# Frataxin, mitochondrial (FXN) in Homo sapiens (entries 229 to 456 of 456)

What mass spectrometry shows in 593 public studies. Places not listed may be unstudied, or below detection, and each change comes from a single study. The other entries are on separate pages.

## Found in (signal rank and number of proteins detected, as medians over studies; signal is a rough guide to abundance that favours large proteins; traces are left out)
• MM6 cells  no. 3200 of 5900 (1 study)
• A549 cells (Homo sapiens with Simian adenovirus Y25 with Severe acute respiratory syndrome coronavirus 2)  no. 3300 of 6400 (1 study)
• iPSC-derived astrocytes  no. 3400 of 6800 (3 studies, 1300 to 4600)
• temporal cortex  no. 2900 of 4800 (2 studies, 2600 to 3200)
• SD-1 cells  no. 3100 of 5700 (1 study)
• brain microvascular endothelial cells  no. 3300 of 6300 (2 studies, 3200 to 3400)
• CaOV3 cells  no. 3000 of 5000 (1 study)
• embryoid bodies  no. 2900 of 4700 (1 study)
• colon mucosa  no. 2700 of 4200 (1 study)
• differentiated neural progenitor cells  no. 3300 of 5900 (1 study)
• breast  no. 3600 of 7300 (1 study)
• BE(2)-C cells  no. 3700 of 7400 (1 study)
• SKOV3-IP1 cells  no. 3400 of 6300 (1 study)
• SUM159PT cells  no. 3200 of 5500 (1 study)
• blood outgrowth endothelial cells  no. 3900 of 8300 (1 study)
• proximal tubular epithelial cells  no. 3400 of 6400 (1 study)
• cerebral organoids  no. 3600 of 7200 (4 studies, 3500 to 4000)
• cardiac organoids  no. 3100 of 5200 (2 studies, 1700 to 4500)
• SH-SY5Y cells  no. 3900 of 8100 (8 studies, middle half 2900 to 4200)
• LGG275 astrocytoma cells  no. 3100 of 5300 (1 study)
• A375 cells  no. 3700 of 7400 (4 studies, 3000 to 4300)
• colon  no. 3300 of 5800 (2 studies, 2800 to 3800)
• breast tumor  no. 3000 of 4900 (1 study)
• pancreatic islets  no. 3200 of 5200 (2 studies, 2100 to 4200)
• naive pluripotent stem cells  no. 2900 of 4300 (1 study)
• LS174T cells  no. 3400 of 6000 (1 study)
• SK-MEL-28 cells  no. 3700 of 7000 (2 studies, 2000 to 5400)
• tumor pericytes  no. 3300 of 5600 (1 study)
• synovial membrane  no. 3700 of 7000 (1 study)
• pericytes (Homo sapiens with Severe acute respiratory syndrome coronavirus 2)  no. 3500 of 6500 (1 study)
• neural progenitor cells  no. 3800 of 7300 (3 studies, 1700 to 4700)
• colon cancer cells  no. 3400 of 6100 (1 study)
• gastric cancer cell lines  no. 3800 of 7500 (1 study)
• hTERT RPE-1 cells  no. 3300 of 5500 (2 studies, 2400 to 4300)
• 22Rv1 cells  no. 3600 of 6300 (4 studies, 2400 to 4000)
• T-REx-293 cells  no. 3800 of 7100 (2 studies, 3200 to 4400)
• peripheral blood leukemia cells  no. 3400 of 5700 (2 studies, 3200 to 3700)
• GP2d cells  no. 3600 of 6200 (1 study)
• cultured cancer cells  no. 4100 of 8300 (1 study)
• A549 cells (Homo sapiens with Influenza A virus)  no. 4200 of 8600 (3 studies, 3400 to 5500)
• 1321N1 cells  no. 4700 of 11000 (1 study)
• lentoid bodies  no. 4300 of 8700 (1 study)
• articular chondrocytes  no. 3900 of 7200 (1 study)
• ME-1 cells  no. 3500 of 5800 (1 study)
• BT-549 cells  no. 4000 of 7500 (1 study)
• HMC3 cells  no. 4100 of 8100 (2 studies, 3300 to 5000)
• dermal fibroblasts  no. 3400 of 5400 (2 studies, 3200 to 3600)
• Huh7 cells (Homo sapiens with SARS coronavirus)  no. 3700 of 6500 (1 study)
• NCI-H660 cells  no. 4500 of 9500 (1 study)
• PC-3 cells  no. 4000 of 7500 (4 studies, 2400 to 4600)
• MEG-01 cells  no. 3900 of 7300 (2 studies, 3300 to 4600)
• colorectal adenoma  no. 3700 of 6300 (2 studies, 2400 to 4900)
• cerebral cortex  no. 3500 of 5600 (3 studies, 2400 to 4200)
• ovarian tumor  no. 4000 of 7300 (3 studies, 3500 to 4600)
• HAP1 cells  no. 3900 of 7100 (6 studies, 2200 to 4800)
• MFM223 and MDA-MB-231 cells  no. 3900 of 6900 (1 study)
• OVCAR-8 cells  no. 3600 of 6000 (1 study)
• bone marrow mesenchymal stromal cells  no. 3200 of 4800 (2 studies, 2600 to 3900)
• Mono-Mac-6 cells  no. 3600 of 6000 (1 study)
• ovarian clear cell carcinoma cells  no. 3700 of 6100 (1 study)
• MIA PaCa-2 cells  no. 3900 of 6900 (4 studies, 2800 to 4800)
• Merkel cell carcinoma xenograft tumor (Homo sapiens with Mus musculus)  no. 4800 of 11000 (1 study)
• choroid plexus organoids  no. 3700 of 6300 (1 study)
• pericytes (Homo sapiens with Human immunodeficiency virus 1 with Severe acute respiratory syndrome coronavirus 2)  no. 3800 of 6500 (1 study)
• iPSC-derived neuronal cells  no. 4100 of 7600 (1 study)
• Flp-In T-REx 293 cells  no. 4300 of 8300 (1 study)
• kidney cortex  no. 3700 of 6200 (1 study)
• iPSC-derived cardiac cells  no. 3900 of 6800 (1 study)
• VCaP cells  no. 3800 of 6300 (2 studies, 3100 to 4400)
• glioblastoma cells  no. 4500 of 8700 (2 studies, 4100 to 4800)
• melanoma  no. 4100 of 7300 (1 study)
• VL-17A cells  no. 3700 of 6100 (1 study)
• induced pluripotent stem cells  no. 4200 of 7900 (8 studies, middle half 3400 to 4600)
• organotypic epidermis  no. 3900 of 6700 (1 study)
• OV81.2 cells  no. 4100 of 7200 (1 study)
• GAMG cells  no. 4100 of 7000 (2 studies, 4000 to 4100)
• ML-2 cells  no. 3700 of 5800 (1 study)
• pelvis  no. 3600 of 5400 (1 study)
• induced neurons  no. 4300 of 7600 (3 studies, 4100 to 4500)
• A549-hACE2 cells  no. 4000 of 6700 (1 study)
• foreskin fibroblasts  no. 4600 of 9000 (1 study)
• CD4+CCR6+ T cells  no. 3500 of 5000 (1 study)
• Hep3B2.1-7 cells  no. 4000 of 6600 (1 study)
• A549-hACE2 cells (Homo sapiens with Severe acute respiratory syndrome coronavirus 2)  no. 4000 of 6700 (1 study)
• NALM-6 cells  no. 4500 of 8100 (1 study)
• mesangial cells  no. 4100 of 6800 (1 study)
• A549-ACE2 cells (Homo sapiens with Severe acute respiratory syndrome-related coronavirus)  no. 3800 of 5700 (1 study)
• THP-1 macrophages  no. 3700 of 5500 (4 studies, 2400 to 3800)
• OCI-Ly1 cells  no. 4400 of 7900 (1 study)
• SU.86.86 cells  no. 4500 of 7900 (1 study)
• fibroblasts (Homo sapiens with Human betaherpesvirus 5)  no. 4200 of 6900 (1 study)
• GSC456 glioblastoma stem cells  no. 4200 of 7000 (1 study)
• bronchial epithelial cells (Homo sapiens with Severe acute respiratory syndrome-related coronavirus)  no. 3700 of 5400 (1 study)
• lung tumor  no. 3900 of 5900 (2 studies, 2900 to 4900)
• intestinal organoid monolayers (Homo sapiens with microbial community)  no. 4100 of 6300 (1 study)
• bronchial epithelial cells (Homo sapiens with Severe acute respiratory syndrome coronavirus 2)  no. 3700 of 5400 (1 study)
• cervical squamous cell carcinoma cells  no. 4100 of 6300 (1 study)
• synovial fibroblasts  no. 4000 of 6000 (1 study)
• K029A cells  no. 4200 of 6600 (1 study)
• liver sinusoidal endothelial cells  no. 4300 of 6800 (1 study)
• SNU-423 cells  no. 4200 of 6600 (1 study)
• pericytes  no. 4200 of 6500 (1 study)
• WM239A cells  no. 4400 of 7200 (1 study)
• PANC-1 cells  no. 4800 of 8500 (2 studies, 4000 to 5600)
• 1BR3-hTERT cells  no. 4500 of 7400 (1 study)
• lung  no. 4600 of 7800 (2 studies, 2600 to 6600)
• vertebra  no. 4000 of 5700 (1 study)
• SaOS-2 cells  no. 4400 of 7000 (1 study)
• SKM-1 cells  no. 4100 of 6000 (1 study)
• cortical organoids  no. 4200 of 6100 (1 study)
• Ewing sarcoma cells  no. 4600 of 7300 (1 study)
• liver metastasis  no. 4500 of 7000 (1 study)
• CD34+ hematopoietic stem/progenitor cells  no. 4500 of 7000 (1 study)
• AC16 cells  no. 4400 of 6500 (2 studies, 4200 to 4600)
• colon goblet cells  no. 4500 of 6800 (1 study)
• head and neck squamous cell carcinoma tumor  no. 5200 of 9200 (1 study)
• A-498 cells  no. 4700 of 7400 (1 study)
• MDA-MB-468 cells  no. 5700 of 11000 (1 study)
• RCC4 cells  no. 4400 of 6300 (1 study)
• AsPC-1 cells  no. 4600 of 6700 (1 study)
• iPSC-derived astrocytes (Homo sapiens with JC polyomavirus)  no. 4900 of 7600 (1 study)
• MCF7 and T47D cells  no. 4900 of 7400 (1 study)
• iPSC-derived neurons  no. 4600 of 6600 (1 study)
• colon organoids  no. 4900 of 7500 (1 study)
• DAOY cells  no. 4800 of 7000 (1 study)
• hippocampal graft (Homo sapiens with Mus musculus)  no. 5000 of 7600 (1 study)
• MD55A3 cells  no. 5100 of 7700 (1 study)
• iPSC-derived retinal pigment epithelium  no. 5100 of 7600 (1 study)
• NCI-H929 cells  no. 5500 of 8500 (1 study)
• TT cells  no. 5400 of 8100 (1 study)
• iPSC-derived neural cells  no. 5500 of 8300 (1 study)
• JJN-3 cells  no. 5600 of 8400 (1 study)
• D283 Med cells  no. 6000 of 9600 (1 study)
• SEM cells  no. 5600 of 8100 (1 study)
• kidney tubular epithelial cells  no. 6200 of 9200 (1 study)

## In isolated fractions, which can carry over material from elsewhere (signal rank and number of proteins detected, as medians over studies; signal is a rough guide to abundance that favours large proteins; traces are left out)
• K562 cells, mitochondria soluble fraction  no. 400 of 2200 (1 study)
• HEK293T cells, mitochondria  no. 480 of 2700 (2 studies, 350 to 610)
• HD-MB03 cells, nucleus  no. 540 of 2200 (1 study)
• HEK293 cells, mitochondria  no. 910 of 5200 (4 studies, 690 to 2100)
• HAP1 cells, mitochondria  no. 680 of 2700 (1 study)
• umbilical vein endothelial cells, mitochondria (Homo sapiens with Acinetobacter baumannii)  no. 680 of 2600 (1 study)
• SW480 cells, culture medium  no. 970 of 5100 (1 study)
• U2OS cells, mitochondria-enriched membranes  no. 890 of 3900 (1 study)
• U2OS cells, mitochondrial membranes  no. 1000 of 3600 (1 study)
• MDA-MB-231 cells, membranes  no. 1200 of 4300 (1 study)
• LS1034 cells, culture medium  no. 1400 of 5700 (1 study)

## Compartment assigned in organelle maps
• mitochondrion  U2OS cells, NCI-H2009 cells, Flp-In 293 cells, MRC-5 cells, fibroblasts, HFFF2 cells, liver, HEK293 cells, SGBS adipocytes, THP-1 cells, iNeurons, CFBE41o- cells, A549 cells

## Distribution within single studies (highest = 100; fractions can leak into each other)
• haematopoietic and lymphoid cancer cell lines 100, prostate cancer cell lines 83, large intestine cancer cell lines 72, endometrium cancer cell lines 59, down to central nervous system cancer cell lines 32
• hepatocytes 100, Kupffer cells 76, liver sinusoidal endothelial cells 23, hepatic stellate cells 20
• HL-60 cells 100, SET-2 cells 74, KG-1a cells 58, KG-1 cells 54, down to OCI-AML3 cells 11
• G-361 cells 100, SK-MEL-3 cells 80, A375 cells 78, SH-4 cells 73, down to RPMI-7951 cells 31
• MN-60 cells 100, 697 cells 81, MHH-CALL-2 cells 73, Kasumi-2 cells 71, down to MOLT-14 cells 25
• KYSE-270 cells 100, SU.86.86 cells 33, TT cells 19, COR-L24 cells 12
• SNU-387 cells 100, Hep3B cells 62, PH5CH hepatocytes 60, HepG2 cells 59, down to HLF cells 16
• SNU-387 cells 100, PH5CM-LTb1 cells 66, PH5CH-LTm cells 66, Hep3B cells 62, down to HLF cells 16
• A2780 cells 100, JHOC-5 cells 75, IGROV1 cells 66, SK-OV-3 cells 66, down to CaOV3 cells 33
• fractions of neural stem cells: cytosol 100, whole 94, nucleus 35
• fractions of MDA-MB-231 cells: motile vesicles 100, blebbisomes 43, large extracellular vesicles 38

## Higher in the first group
• vemurafenib (24 h) vs untreated — human A375 melanoma cells — 1.7-fold (n=3)
• doxycycline-induced EWSR1-FLI1 knockdown vs untreated — human A673 Ewing sarcoma cells with doxycycline-inducible EWSR1-FLI1 shRNA — 2-fold (n=3)
• 24 h after induction vs uninduced, both DMSO vehicle — chromatin fraction of human BLaER1 cells — 2.1-fold (n=3)
• directed maturation protocol vs serum-free protocol — human pluripotent stem cell-derived cardiac organoids — 1.6-fold (n=4)
• 30 days of differentiation vs undifferentiated stem cells — human neocortex-derived neuroepithelial stem cell cultures — 2.3-fold (n=3)
• 60 days of differentiation vs undifferentiated stem cells — human neocortex-derived neuroepithelial stem cell cultures — 3.8-fold (n=3)
• 90 days of differentiation vs undifferentiated stem cells — human neocortex-derived neuroepithelial stem cell cultures — 4.1-fold (n=3)
• 120 days of differentiation vs undifferentiated stem cells — human neocortex-derived neuroepithelial stem cell cultures — 2.5-fold (n=2)
• HCMV infection (72 h) vs mock, in wild-type cells — human HFF-1 foreskin fibroblasts — 1.8-fold (n=4)
• narciclasine (24 h) vs DMSO — human HMC3 microglial cells — 1.9-fold (n=3)
• Torin2 (24 h) vs DMSO — human HMC3 microglial cells — 1.8-fold (n=3)
• PHD2 and GSTP1 double knockout vs control — human HT29 colorectal cancer cells — 1.7-fold (n=3)
• Inflachromene (5 days) vs untreated — proliferative early-passage human IMR90 lung fibroblasts — 1.8-fold (n=3)
• day 4 vs day 0 of neuronal differentiation — H9 human embryonic stem cells differentiating into induced neurons by NGN2 induction — 1.4-fold (n=2)
• day 6 vs day 0 of neuronal differentiation — H9 human embryonic stem cells differentiating into induced neurons by NGN2 induction — 1.4-fold (n=2)
• day 8 vs day 0 of neuronal differentiation — H9 human embryonic stem cells differentiating into induced neurons by NGN2 induction — 1.7-fold (n=2)
• day 10 vs day 0 of neuronal differentiation — H9 human embryonic stem cells differentiating into induced neurons by NGN2 induction — 1.7-fold (n=2)
• day 12 vs day 0 of neuronal differentiation — H9 human embryonic stem cells differentiating into induced neurons by NGN2 induction — 1.4-fold (n=2)
• iPSC 201B7 vs parental dermal fibroblasts — human induced pluripotent stem cells 201B7 vs human dermal fibroblasts HDF1388 in culture — 1.9-fold (n=3)
• day 5 vs day 0 of doxycycline-induced NGN3 differentiation — human NGN3-inducible iPSC-derived neurons (NGN3m line) differentiated in culture — quantified only in Day 5 (n=3)
• day 13 of differentiation vs day 0 iPSCs — human Ff-I01 iPSCs differentiated into hepatocyte-like cells in 2D culture — 1.4-fold (n=3)
• day 17 of differentiation vs day 0 iPSCs — human Ff-I01 iPSCs differentiated into hepatocyte-like cells in 2D culture — 1.8-fold (n=2)
• apical-out suspension culture vs Matrigel culture, both in differentiation medium for 6 days — human jejunal enteroids derived from adult stem cells — 3.2-fold (n=4)
• imatinib-resistant ImR vs parental K562, both drug-free — human K562 chronic myeloid leukemia cells and their imatinib-resistant derivative ImR — 3-fold (n=4)
• LNCaP prostate cancer cells vs benign RWPE-1 cells, both in MEM — human LNCaP prostate cancer cells vs human RWPE-1 benign prostate epithelial cells — 1.6-fold (n=3)
• palbociclib (7 days) vs DMSO, in serum-containing medium — human MDA-MB-231 breast cancer cells — 1.4-fold (n=2)
• palbociclib (7 days) vs DMSO, serum-free medium for the last 24 h — human MDA-MB-231 breast cancer cells — 1.5-fold (n=3)
• E14 (1 µM, 18 h) vs DMSO — human MM.1S multiple myeloma cells — 2.1-fold (n=4)
• 100 nM crenolanib vs DMSO control — human MOLM-14 acute myeloid leukemia cells — 1.3-fold (n=3)
• 500 nM brequinar (7 days) vs DMSO — human PaTu-8902 pancreatic cancer cells — 1.3-fold (n=3)
• 5 uM brequinar (7 days) vs DMSO — human PaTu-8902 pancreatic cancer cells — 1.7-fold (n=3)
• enlarged cells vs contact-inhibited cells, both in palbociclib for 6 days — human RPE1 cells arrested in G1 with palbociclib — 1.4-fold (n=3)
• MZ1-resistant vs parental — human SUM159 breast cancer cells — quantified only in MZ1-resistant (n=4)
• TA shRNA knockdown vs no knockdown, both with doxycycline for 9 days — human WaGa Merkel cell carcinoma cells — 1.6-fold (n=3)

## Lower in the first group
• NS1 G184R vs NS1 G184 virus (dsRNA-binding mutant, F103/M106 background) — human A549 cells — 1.6-fold (n=6)
• triple-negative breast tumor vs matched adjacent non-tumor tissue — surgically resected breast tissue from patients with triple-negative breast cancer — 1.5-fold (n=9)
• cortical organoids (IDMA medium) vs undifferentiated iPSCs — 10-week cortical organoids differentiated from human induced pluripotent stem cells vs human induced pluripotent stem cells (UCLiOO017-A-1 line) — 2.7-fold (n=3)
• Barrett's esophagus vs normal esophagus — esophageal biopsies from humans — 1.7-fold (n=5)
• 5 µM FRB44 vs untreated — patient-derived GNS166 glioma stem cells cultured as adherent neural stem cell cultures — 1.6-fold (n=4)
• COX6B1 knockout vs wild type — human HEK293 cells — 1.5-fold (n=3)
• ATP5F1B knockout vs wild type — human HEK293 cells — 1.5-fold (n=3)
• MLN4924 vs DMSO in complete medium — human HEK293T cells — 1.6-fold (n=4)
• MG132 vs DMSO in cysteine-free medium — human HEK293T cells — 1.6-fold (n=4)
• HNF4A DNA-binding domain deletion vs wild type, at day 9 — hepatic progenitor cells (day 9 of differentiation) derived from human embryonic stem cells — 1.7-fold (n=4)
• HNF4A DNA-binding domain deletion vs wild type, at day 16 — immature hepatocytes (day 16 of differentiation) derived from human embryonic stem cells — 1.8-fold (n=4)
• acetaminophen vs DMSO vehicle — human HepG2 hepatoma cells — 1.5-fold (n=3)
• Crohn's disease vs healthy control — intestinal biopsies (ileum or colon) from newly diagnosed, treatment-naive patients and healthy controls — 2-fold (n=67)
• day 4 of differentiation vs day 0 iPSCs — human Ff-I01 iPSCs differentiated into hepatocyte-like cells in 2D culture — 2.2-fold (n=2)
• chronic BRAF-inhibitor resistant vs parental, both DMSO-treated — human K029A melanoma cells — 2.2-fold (n=3)
• hepatocellular carcinoma tumor vs adjacent non-tumor tissue — liver tissue from patients with hepatocellular carcinoma — 2.8-fold (n=124)
• hepatocellular carcinoma tumor vs matched adjacent non-tumor tissue — liver tissue of hepatocellular carcinoma patients — 1.7-fold (n=8)
• lymphocyte-rich hepatocellular carcinoma vs adjacent normal tissue — formalin-fixed paraffin-embedded liver tissue from patients with hepatocellular carcinoma — 2.2-fold (n=13)
• long-term estrogen-deprived (LTED) vs parental, both serum-starved and unstimulated — human MCF7 breast cancer cells — 1.8-fold (n=3)
• long-term estrogen-deprived (LTED) cells in their own estrogen-free medium vs parental cells in normal medium — human MCF7 breast cancer cells — 1.6-fold (n=3)
• PC3 prostate cancer cells vs benign RWPE-1 cells, both in MEM — human PC3 prostate cancer cells vs human RWPE-1 benign prostate epithelial cells — 2.2-fold (n=3)
• CTCF degradation by IAA (24 h) vs untreated — human SEM B-cell acute lymphoblastic leukemia cells carrying an auxin-inducible degron on CTCF — 1.4-fold (n=3)
• CTCF degradation by IAA (48 h) vs untreated — human SEM B-cell acute lymphoblastic leukemia cells carrying an auxin-inducible degron on CTCF — 1.7-fold (n=3)
• IFN-γ (24 h) vs untreated control at 24 h — human U-2 OS osteosarcoma cells — 2.5-fold (n=3)
• 1 nM R1881 for 28 h vs DMSO — human VCaP prostate cancer cells after 2 days in hormone-deprived medium — 1.5-fold (n=3)

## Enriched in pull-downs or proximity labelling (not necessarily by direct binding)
• AFG3L2-His pull-down vs cells without His-tagged bait — anti-His pull-downs from human HEK293T Flp-In T-REx cells after DSP cross-linking and digitonin lysis — 2.9-fold (n=4)

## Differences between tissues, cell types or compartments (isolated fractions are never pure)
• density fraction 8 vs fraction 1 — extracellular vesicles isolated by density gradient from postmortem brain tissue of individuals with Alzheimer's disease — 2.9-fold higher (n=5)
• membrane/organelle fraction vs cytosol, resting cells — Homo sapiens CD4+ T cells — 3.6-fold higher (n=3)
• microsomes vs cell lysate — human HEK293T cells expressing cleavable epitope-tagged REEP5 — 3.1-fold lower (n=3)
• hepatic stellate cells vs hepatocytes — Homo sapiens — 4.8-fold lower (n=3)
• 100,000 g pellet vs 10,000 g pellet — extracellular vesicles from conditioned medium of human Jurkat cells — quantified only in 100K pellet (n=3)
• liver sinusoidal endothelial cells vs hepatocytes — Homo sapiens — 4.2-fold lower (n=3)
• MoVes vs small EVs — extracellular vesicles from human MDA-MB-231 breast cancer cells — quantified only in MoVes (n=3)
• nucleus vs whole cell input — human neural stem cells — 2.2-fold lower (n=4)
• nucleus vs cytosol — human neural stem cells — 2.5-fold lower (n=4)
• hSYN1::dTomato+ neurons vs SOX2::EGFP+ progenitors at day 40 — Homo sapiens — 1.5-fold lower (n=3)